## Mus musculus Pax5 (Paired box protein Pax-5)

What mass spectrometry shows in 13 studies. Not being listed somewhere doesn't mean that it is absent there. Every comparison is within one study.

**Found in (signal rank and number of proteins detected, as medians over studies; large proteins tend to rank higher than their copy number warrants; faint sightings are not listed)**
• spleen B cells [#720 of 5900 (2 studies, 660 to 790)]
• bone marrow pro/pre-B cells [#680 of 4200 (1 study)]
• marginal zone B cells [#840 of 4900 (1 study)]
• splenic marginal zone B cells [#850 of 4900 (1 study)]
• B cells [#1400 of 6000 (3 studies, 1000 to 3700)]
• activated B cells [#1500 of 7800 (2 studies, 1300 to 1800)]
• spleen [#3400 of 8300 (5 studies, 2600 to 4500)]
• peritoneal exudate cells [#2600 of 4700 (1 study)]
• peritoneal mast cells [#3300 of 4700 (1 study)]

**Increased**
• rapamycin vs no rapamycin, both with anti-IgM + anti-CD40 + IL-4, in primary B cells from mouse lymph nodes, activated in culture: 1.9-fold (n=3)
• 4 weeks vs 1 week of age, in spleen of C57BL/6J mice: 5.9-fold (n=10)

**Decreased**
• LPS + IL-4 stimulation vs naive, in primary B cells from mouse lymph nodes, activated in culture: 1.7-fold (n=3)
• activated vs naive, in primary B cells from mouse lymph nodes: 2.8-fold (n=3)
• anti-CD40 + IL-4 (40 h) vs naive, in B cells purified from lymph nodes of adult C57BL/6 mice: 1.6-fold (n=3)
• anti-IgM (40 h) vs naive, in B cells purified from lymph nodes of adult C57BL/6 mice: 2.3-fold (n=3)
• anti-IgM + anti-CD40 (40 h) vs naive, in B cells purified from lymph nodes of adult C57BL/6 mice: 2.6-fold (n=3)
• anti-IgM + anti-CD40 + IL-4 (40 h) vs naive, in B cells purified from lymph nodes of adult C57BL/6 mice: 4.1-fold (n=3)
• anti-IgM + IL-4 (40 h) vs naive, in B cells purified from lymph nodes of adult C57BL/6 mice: 3.4-fold (n=3)
• leukemia with heterozygous mutant IL7R vs control pro/pre-B cells, in sorted CD45-intermediate B220-intermediate IgM-negative pro- and pre-B cell precursors from bone marrow of mice: 1.7-fold (n=3)